## Polar anionic metabolites in liver of sedentary adult male F344 rats

Livers came from 6-month-old male Fischer 344 rats kept as sedentary controls during an 8-week progressive treadmill endurance training study. They spent daily sessions on a treadmill that was not moving. Powdered frozen liver was profiled with ion-pair reversed-phase liquid chromatography and negative-mode mass spectrometry, an approach that captures nucleotides, cofactors, sugar phosphates and organic acids.

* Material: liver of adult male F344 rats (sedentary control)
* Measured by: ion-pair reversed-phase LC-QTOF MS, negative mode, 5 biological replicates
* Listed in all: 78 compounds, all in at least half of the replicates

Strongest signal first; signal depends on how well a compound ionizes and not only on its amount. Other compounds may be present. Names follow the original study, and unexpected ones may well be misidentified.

* Glutathione disulfide
* AMP
* Glutathione
* ATP
* UDP-glucose
* ADP
* Glycerol 3-phosphate
* Hexose phosphate
* Gluconic acid
* UMP
* UDP-N-acetylglucosamine
* IMP
* NAD+
* Sedoheptulose 7-phosphate
* Taurine
* UDP-glucuronic acid
* Lactic acid
* Glutamine
* Pentose phosphate
* Fructose 6-phosphate
* NADP+
* Hexose
* Leucine or Isoleucine
* FAD
* 2-Phosphoglyceric acid or 3-Phosphoglyceric acid
* UTP
* Citric acid or Isocitric acid
* UDP
* Leucine
* Glutamic acid
* Inosine
* NADH
* GMP
* Malic acid
* GTP
* Isoleucine
* Succinic acid
* Tyrosine
* Valine
* CMP
* GDP
* Aspartic acid
* Phenylalanine
* Tryptophan
* Xanthine
* Histidine
* Glucose
* Pyruvic acid
* Methionine
* N-Acetylglucosamine 1-phosphate
* 6-Phosphogluconic acid
* Erythrose 4-phosphate
* Fumaric acid
* Phosphoenolpyruvic acid
* NADPH
* Threonine
* Pantothenic acid
* Alanine
* Fructose 1,6-bisphosphate
* Hypoxanthine
* Adenosine
* Proline
* Asparagine
* Dihydroxyacetone phosphate
* Phosphoserine
* Ribose 5-phosphate
* Ornithine
* Creatine
* Phosphocreatine
* Citrulline
* Acetyl-CoA
* Homocysteic acid
* Deoxyuridine
* Creatinine
* 2-Oxoglutaric acid
* Phenylpyruvic acid
* Acetylphosphate
* Arginine

The most intense signals are glutathione and its disulfide, AMP, ATP and ADP, together with UDP-glucose and UDP-N-acetylglucosamine. These reflect the liver's roles in glycogen storage and antioxidant defence. The disulfide can form artefactually during extraction, and ionisation efficiency varies between compounds, so ranks only roughly reflect true amounts.